== Gluconeogenesis factor (mgfK) in Bacillus subtilis ==

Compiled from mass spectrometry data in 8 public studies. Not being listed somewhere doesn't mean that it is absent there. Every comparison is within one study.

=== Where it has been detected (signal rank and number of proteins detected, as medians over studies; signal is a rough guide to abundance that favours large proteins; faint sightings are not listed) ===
pellicle biofilm [#960 of 2500 (1 study)]
spores [#900 of 1800 (1 study)]
cultured cells [#940 of 1800 (4 studies, 800 to 1100)]

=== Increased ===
75 g/L surfactin (10 min) vs untreated — Bacillus subtilis strain 168 (KM0) cells grown in mineral salt medium — 2.3x (n=3)
32 h vs 8 h of biofilm growth — pellicle biofilm of Bacillus subtilis NCIB 3610 — 1.6x (n=3)

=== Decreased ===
subtilin-induced IsaA production (2 h) vs non-induced — crude membrane fraction of Bacillus subtilis 168 carrying pRAG3::isaA grown in LB medium — quantified only in non-induced (n=3)